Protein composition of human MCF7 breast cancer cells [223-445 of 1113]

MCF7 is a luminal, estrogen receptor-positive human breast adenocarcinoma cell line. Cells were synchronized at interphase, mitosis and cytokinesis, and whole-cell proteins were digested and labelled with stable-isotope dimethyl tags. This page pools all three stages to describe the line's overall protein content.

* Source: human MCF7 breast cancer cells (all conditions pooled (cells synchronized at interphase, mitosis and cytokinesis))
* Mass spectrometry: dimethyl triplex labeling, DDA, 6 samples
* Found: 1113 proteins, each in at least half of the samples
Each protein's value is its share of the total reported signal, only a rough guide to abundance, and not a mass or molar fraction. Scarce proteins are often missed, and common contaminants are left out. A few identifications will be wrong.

* RAB1B/RAB1C – Ras-related protein Rab-1B [Q9H0U4]  0.068%
* EEF1B2 – Elongation factor 1-beta [P24534]  0.067%
* SERPINH1 – Serpin H1 [P50454]  0.067%
* PHB1 – Prohibitin 1 [P35232]  0.067%
* TUFM – Elongation factor Tu, mitochondrial [P49411]  0.066%
* PPP1CB – Serine/threonine-protein phosphatase PP1-beta catalytic subunit [P62140]  0.066%
* ERP29 – Endoplasmic reticulum resident protein 29 [P30040]  0.066%
* CRIP2 – Cysteine-rich protein 2 [P52943]  0.065%
* FUS – RNA-binding protein FUS [P35637]  0.065%
* RPS9 – Small ribosomal subunit protein uS4 [P46781]  0.065%
* PSAP – Prosaposin [P07602]  0.065%
* ANP32A – Acidic leucine-rich nuclear phosphoprotein 32 family member A [P39687]  0.064%
* GRB2 – Growth factor receptor-bound protein 2 [P62993]  0.064%
* RPL23A – Large ribosomal subunit protein uL23 [P62750]  0.063%
* RPS18 – Small ribosomal subunit protein uS13 [P62269]  0.062%
* RPS5 – Small ribosomal subunit protein uS7 [P46782]  0.061%
* BOLA2 – BolA-like protein 2 [Q9H3K6]  0.061%
* RPL27 – Large ribosomal subunit protein eL27 [P61353]  0.061%
* PSMA4 – Proteasome subunit alpha type-4 [P25789]  0.061%
* YWHAG – 14-3-3 protein gamma [P61981]  0.061%
* S100A10 – Protein S100-A10 [P60903]  0.06%
* HMGB1 – High mobility group protein B1 [P09429]  0.059%
* HSPA4 – Heat shock 70 kDa protein 4 [P34932]  0.059%
* RPS7 – Small ribosomal subunit protein eS7 [P62081]  0.059%
* HDGF – Hepatoma-derived growth factor [P51858]  0.059%
* RPL23 – Large ribosomal subunit protein uL14 [P62829]  0.059%
* IQGAP1 – Ras GTPase-activating-like protein IQGAP1 [P46940]  0.059%
* SYNCRIP – Heterogeneous nuclear ribonucleoprotein Q [O60506]  0.058%
* H1-5 – Histone H1.5 [P16401]  0.058%
* ATIC – Bifunctional purine biosynthesis protein ATIC [P31939]  0.058%
* ARCN1 – Coatomer subunit delta [P48444]  0.058%
* CCT7 – T-complex protein 1 subunit eta [Q99832]  0.057%
* PDCD6IP – Programmed cell death 6-interacting protein [Q8WUM4]  0.057%
* CTTN – Src substrate cortactin [Q14247]  0.056%
* RPL31 – Large ribosomal subunit protein eL31 [P62899]  0.056%
* TPD52L2 – Tumor protein D54 [O43399]  0.056%
* SLC25A5 – ADP/ATP translocase 2 [P05141]  0.055%
* SLC7A5 – Large neutral amino acids transporter small subunit 1 [Q01650]  0.055%
* HINT1 – Adenosine 5'-monophosphoramidase HINT1 [P49773]  0.055%
* ACTR3 – Actin-related protein 3 [P61158]  0.055%
* TALDO1 – Transaldolase [P37837]  0.054%
* PSMA6 – Proteasome subunit alpha type-6 [P60900]  0.053%
* SEPTIN9 – Septin-9 [Q9UHD8]  0.053%
* TPT1 – Translationally-controlled tumor protein [P13693]  0.053%
* STMN1 – Stathmin [P16949]  0.052%
* U2AF2 – Splicing factor U2AF 65 kDa subunit [P26368]  0.052%
* TCP1 – T-complex protein 1 subunit alpha [P17987]  0.051%
* RPS28 – Small ribosomal subunit protein eS28 [P62857]  0.051%
* RANBP1 – Ran-specific GTPase-activating protein [P43487]  0.051%
* RBBP7 – Histone-binding protein RBBP7 [Q16576]  0.051%
* ECHS1 – Enoyl-CoA hydratase, mitochondrial [P30084]  0.051%
* RNH1 – Ribonuclease inhibitor [P13489]  0.05%
* RPL21 – Large ribosomal subunit protein eL21 [P46778]  0.05%
* ALDOC – Fructose-bisphosphate aldolase C [P09972]  0.05%
* TUBB3 – Tubulin beta-3 chain [Q13509]  0.05%
* ANXA7 – Annexin A7 [P20073]  0.05%
* UBE2V1 – Ubiquitin-conjugating enzyme E2 variant 1 [Q13404]  0.049%
* GNAS – Guanine nucleotide-binding protein G(s) subunit alpha isoforms XLas [Q5JWF2]  0.049%
* HNRNPAB – Heterogeneous nuclear ribonucleoprotein A/B [Q99729]  0.049%
* PSME2 – Proteasome activator complex subunit 2 [Q9UL46]  0.049%
* SPTAN1 – Spectrin alpha chain, non-erythrocytic 1 [Q13813]  0.048%
* TXNDC17 – Thioredoxin domain-containing protein 17 [Q9BRA2]  0.048%
* PHB2 – Prohibitin-2 [Q99623]  0.048%
* SRSF6 – Serine/arginine-rich splicing factor 6 [Q13247]  0.048%
* SRSF7 – Serine/arginine-rich splicing factor 7 [Q16629]  0.047%
* RPL14 – Large ribosomal subunit protein eL14 [P50914]  0.047%
* KYNU – Kynureninase [Q16719]  0.046%
* H2BC3/H2BC21/H2BC17/… – Histone H2B type 1-B [P33778]  0.045%
* CBR1 – Carbonyl reductase [NADPH] 1 [P16152]  0.045%
* PAPSS2 – Bifunctional 3'-phosphoadenosine 5'-phosphosulfate synthase 2 [O95340]  0.045%
* RPL29 – Large ribosomal subunit protein eL29 [P47914]  0.045%
* EFTUD2 – 116 kDa U5 small nuclear ribonucleoprotein component [Q15029]  0.044%
* SRP14 – Signal recognition particle 14 kDa protein [P37108]  0.044%
* CS – Citrate synthase, mitochondrial [O75390]  0.043%
* CAPZB – F-actin-capping protein subunit beta [P47756]  0.043%
* COPB1 – Coatomer subunit beta [P53618]  0.043%
* FKBP1A – Peptidyl-prolyl cis-trans isomerase FKBP1A [P62942]  0.043%
* RPL34 – Large ribosomal subunit protein eL34 [P49207]  0.042%
* PAFAH1B3 – Platelet-activating factor acetylhydrolase IB subunit alpha1 [Q15102]  0.042%
* MYL12A/MYL12B – Myosin regulatory light chain 12A [P19105]  0.042%
* DARS1 – Aspartate--tRNA ligase, cytoplasmic [P14868]  0.042%
* LTA4H – Leukotriene A-4 hydrolase [P09960]  0.042%
* CORO1B – Coronin-1B [Q9BR76]  0.042%
* SNRPB/SNRPN – Small nuclear ribonucleoprotein-associated proteins B and B' [P14678]  0.042%
* RARS1 – Arginine--tRNA ligase, cytoplasmic [P54136]  0.042%
* DDT/DDTL – D-dopachrome decarboxylase [P30046]  0.041%
* RAB7A – Ras-related protein Rab-7a [P51149]  0.041%
* RPL24 – Large ribosomal subunit protein eL24 [P83731]  0.041%
* EIF2S1 – Eukaryotic translation initiation factor 2 subunit 1 [P05198]  0.041%
* DBI – Acyl-CoA-binding protein [P07108]  0.04%
* RPS10 – Small ribosomal subunit protein eS10 [P46783]  0.04%
* SSH2 – Protein phosphatase Slingshot homolog 2 [Q76I76]  0.04%
* RPL10A – Large ribosomal subunit protein uL1 [P62906]  0.04%
* ILF3 – Interleukin enhancer-binding factor 3 [Q12906]  0.04%
* RPL10/RPL10L – Large ribosomal subunit protein uL16 [P27635]  0.04%
* H2AZ2/H2AZ1 – Histone H2A.V [Q71UI9]  0.039%
* RPS26/RPS26P11 – Small ribosomal subunit protein eS26 [P62854]  0.039%
* CANX – Calnexin [P27824]  0.039%
* MATR3 – Matrin-3 [P43243]  0.039%
* OTUB1 – Ubiquitin thioesterase OTUB1 [Q96FW1]  0.039%
* NACA – Nascent polypeptide-associated complex subunit alpha, muscle-specific form [E9PAV3]  0.039%
* RPL17 – Large ribosomal subunit protein uL22 [P18621]  0.039%
* RCC2 – Protein RCC2 [Q9P258]  0.039%
* EIF4B – Eukaryotic translation initiation factor 4B [P23588]  0.038%
* COPA – Coatomer subunit alpha [P53621]  0.038%
* EIF2S3/EIF2S3B – Eukaryotic translation initiation factor 2 subunit 3 [P41091]  0.038%
* RPL19 – Large ribosomal subunit protein eL19 [P84098]  0.038%
* RPL35 – Large ribosomal subunit protein uL29 [P42766]  0.037%
* YWHAH – 14-3-3 protein eta [Q04917]  0.037%
* NUTF2 – Nuclear transport factor 2 [P61970]  0.037%
* SPTBN1 – Spectrin beta chain, non-erythrocytic 1 [Q01082]  0.037%
* PSMC2 – 26S proteasome regulatory subunit 7 [P35998]  0.036%
* EPPK1 – Epiplakin [P58107]  0.036%
* HSD17B4 – Peroxisomal multifunctional enzyme type 2 [P51659]  0.036%
* GNB1 – Guanine nucleotide-binding protein G(I)/G(S)/G(T) subunit beta-1 [P62873]  0.036%
* DYNLL1 – Dynein light chain 1, cytoplasmic [P63167]  0.036%
* APEX1 – DNA repair nuclease/redox regulator APEX1 [P27695]  0.036%
* IMPDH2 – Inosine-5'-monophosphate dehydrogenase 2 [P12268]  0.036%
* MYH14 – Myosin-14 [Q7Z406]  0.036%
* SRSF1 – Serine/arginine-rich splicing factor 1 [Q07955]  0.036%
* KHDRBS1 – KH domain-containing, RNA-binding, signal transduction-associated protein 1 [Q07666]  0.036%
* EIF3B – Eukaryotic translation initiation factor 3 subunit B [P55884]  0.035%
* LRRC59 – Leucine-rich repeat-containing protein 59 [Q96AG4]  0.035%
* SNRPD2 – Small nuclear ribonucleoprotein Sm D2 [P62316]  0.035%
* HPRT1 – Hypoxanthine-guanine phosphoribosyltransferase [P00492]  0.035%
* ATP1A1/ATP1A3 – Sodium/potassium-transporting ATPase subunit alpha-1 [P05023]  0.035%
* NAPA – Alpha-soluble NSF attachment protein [P54920]  0.035%
* EIF3I – Eukaryotic translation initiation factor 3 subunit I [Q13347]  0.034%
* DDX3X/DDX3Y – ATP-dependent RNA helicase DDX3X [O00571]  0.034%
* CACYBP – Calcyclin-binding protein [Q9HB71]  0.034%
* CDK1 – Cyclin-dependent kinase 1 [P06493]  0.034%
* GSN – Gelsolin [P06396]  0.034%
* SFXN1 – Sideroflexin-1 [Q9H9B4]  0.034%
* VDAC2 – Non-selective voltage-gated ion channel VDAC2 [P45880]  0.033%
* HSD17B10 – 3-hydroxyacyl-CoA dehydrogenase type-2 [Q99714]  0.033%
* RPL18A – Large ribosomal subunit protein eL20 [Q02543]  0.033%
* ETFA – Electron transfer flavoprotein subunit alpha, mitochondrial [P13804]  0.033%
* WARS1 – Tryptophan--tRNA ligase, cytoplasmic [P23381]  0.033%
* TFF1 – Trefoil factor 1 [P04155]  0.033%
* NASP – Nuclear autoantigenic sperm protein [P49321]  0.032%
* IDI1 – Isopentenyl-diphosphate Delta-isomerase 1 [Q13907]  0.032%
* PRDX4 – Peroxiredoxin-4 [Q13162]  0.032%
* PFN2 – Profilin-2 [P35080]  0.032%
* DDX17 – Probable ATP-dependent RNA helicase DDX17 [Q92841]  0.032%
* GNB2 – Guanine nucleotide-binding protein G(I)/G(S)/G(T) subunit beta-2 [P62879]  0.032%
* PRDX3 – Thioredoxin-dependent peroxide reductase, mitochondrial [P30048]  0.032%
* ESD – S-formylglutathione hydrolase [P10768]  0.032%
* PSMB1 – Proteasome subunit beta type-1 [P20618]  0.031%
* CDC37 – Hsp90 co-chaperone Cdc37 [Q16543]  0.031%
* SH3BGRL3 – SH3 domain-binding glutamic acid-rich-like protein 3 [Q9H299]  0.031%
* S100A6 – Protein S100-A6 [P06703]  0.031%
* STARD10 – START domain-containing protein 10 [Q9Y365]  0.031%
* COPZ1 – Coatomer subunit zeta-1 [P61923]  0.031%
* DDX6 – Probable ATP-dependent RNA helicase DDX6 [P26196]  0.031%
* RPS23 – Small ribosomal subunit protein uS12 [P62266]  0.031%
* RPS19 – Small ribosomal subunit protein eS19 [P39019]  0.031%
* SRSF2/SRSF8 – Serine/arginine-rich splicing factor 2 [Q01130]  0.03%
* RPL32 – Large ribosomal subunit protein eL32 [P62910]  0.03%
* IARS1 – Isoleucine--tRNA ligase, cytoplasmic [P41252]  0.03%
* SF3B3 – Splicing factor 3B subunit 3 [Q15393]  0.03%
* USP5 – Ubiquitin carboxyl-terminal hydrolase 5 [P45974]  0.03%
* RAB6A/RAB6B – Ras-related protein Rab-6A [P20340]  0.03%
* SEPTIN2 – Septin-2 [Q15019]  0.03%
* EPRS1 – Bifunctional glutamate/proline--tRNA ligase [P07814]  0.029%
* RPN1 – Dolichyl-diphosphooligosaccharide--protein glycosyltransferase subunit 1 [P04843]  0.029%
* WDR1 – WD repeat-containing protein 1 [O75083]  0.029%
* SQSTM1 – Sequestosome-1 [Q13501]  0.029%
* UBA2 – SUMO-activating enzyme subunit 2 [Q9UBT2]  0.029%
* MYDGF – Myeloid-derived growth factor [Q969H8]  0.029%
* SNRPD3 – Small nuclear ribonucleoprotein Sm D3 [P62318]  0.029%
* HNRNPA0 – Heterogeneous nuclear ribonucleoprotein A0 [Q13151]  0.029%
* CAPNS1 – Calpain small subunit 1 [P04632]  0.029%
* RPL11 – Large ribosomal subunit protein uL5 [P62913]  0.029%
* PYROXD2 – Pyridine nucleotide-disulfide oxidoreductase domain-containing protein 2 [Q8N2H3]  0.029%
* PSMD11 – 26S proteasome non-ATPase regulatory subunit 11 [O00231]  0.029%
* PAK2 – Serine/threonine-protein kinase PAK 2 [Q13177]  0.029%
* RAC1/RAC3/RAC2 – Ras-related C3 botulinum toxin substrate 1 [P63000]  0.028%
* RBMX/RBMXL1 – RNA-binding motif protein, X chromosome [P38159]  0.028%
* TK1 – Thymidine kinase, cytosolic [P04183]  0.028%
* SUMO2 – Small ubiquitin-related modifier 2 [P61956]  0.028%
* H1-0 – Histone H1.0 [P07305]  0.027%
* ALDH7A1 – Alpha-aminoadipic semialdehyde dehydrogenase [P49419]  0.027%
* CNPY2 – Protein canopy homolog 2 [Q9Y2B0]  0.027%
* DCTN2 – Dynactin subunit 2 [Q13561]  0.027%
* PNP – Purine nucleoside phosphorylase [P00491]  0.027%
* EIF4A3 – Eukaryotic initiation factor 4A-III [P38919]  0.027%
* LAMP2 – Lysosome-associated membrane glycoprotein 2 [P13473]  0.027%
* PSMC4 – 26S proteasome regulatory subunit 6B [P43686]  0.027%
* GCN1 – Stalled ribosome sensor GCN1 [Q92616]  0.026%
* HNRNPA3 – Heterogeneous nuclear ribonucleoprotein A3 [P51991]  0.026%
* GDI1 – Rab GDP dissociation inhibitor alpha [P31150]  0.026%
* PSMA3 – Proteasome subunit alpha type-3 [P25788]  0.026%
* TPM3 – Tropomyosin alpha-3 chain [P06753]  0.026%
* ENSA – Alpha-endosulfine [O43768]  0.026%
* SAR1B/SAR1A – Small COPII coat GTPase SAR1B [Q9Y6B6]  0.026%
* SDHA – Succinate dehydrogenase [ubiquinone] flavoprotein subunit, mitochondrial [P31040]  0.025%
* STRAP – Serine-threonine kinase receptor-associated protein [Q9Y3F4]  0.025%
* GOT1 – Aspartate aminotransferase, cytoplasmic [P17174]  0.025%
* DDB1 – DNA damage-binding protein 1 [Q16531]  0.025%
* CALB2 – Calretinin [P22676]  0.025%
* PSMB6 – Proteasome subunit beta type-6 [P28072]  0.024%
* PGLS – 6-phosphogluconolactonase [O95336]  0.024%
* RAB11A/RAB11B – Ras-related protein Rab-11A [P62491]  0.024%
* USP14 – Ubiquitin carboxyl-terminal hydrolase 14 [P54578]  0.024%
* KARS1 – Lysine--tRNA ligase [Q15046]  0.024%
* RCC1 – Regulator of chromosome condensation [P18754]  0.023%
* DLD – Dihydrolipoyl dehydrogenase, mitochondrial [P09622]  0.023%
* ATP5PO – ATP synthase peripheral stalk subunit OSCP, mitochondrial [P48047]  0.023%
* RPS14 – Small ribosomal subunit protein uS11 [P62263]  0.023%
* NUDC – Nuclear migration protein nudC [Q9Y266]  0.023%
* DTYMK – Thymidylate kinase [P23919]  0.023%
* SNRNP200 – U5 small nuclear ribonucleoprotein 200 kDa helicase [O75643]  0.023%
* UBE2L3 – Ubiquitin-conjugating enzyme E2 L3 [P68036]  0.023%
* LUC7L2/LUC7L – Putative RNA-binding protein Luc7-like 2 [Q9Y383]  0.023%
* PYGB – Glycogen phosphorylase, brain form [P11216]  0.023%
* RPS15 – Small ribosomal subunit protein uS19 [P62841]  0.023%
* GOT2 – Aspartate aminotransferase, mitochondrial [P00505]  0.023%
* NUDT5 – ADP-sugar pyrophosphatase [Q9UKK9]  0.023%
* SF3A1 – Splicing factor 3A subunit 1 [Q15459]  0.022%
* PPP1CA – Serine/threonine-protein phosphatase PP1-alpha catalytic subunit [P62136]  0.022%
* DDX1 – ATP-dependent RNA helicase DDX1 [Q92499]  0.022%
* PSMD2 – 26S proteasome non-ATPase regulatory subunit 2 [Q13200]  0.022%
* MIF – Macrophage migration inhibitory factor [P14174]  0.022%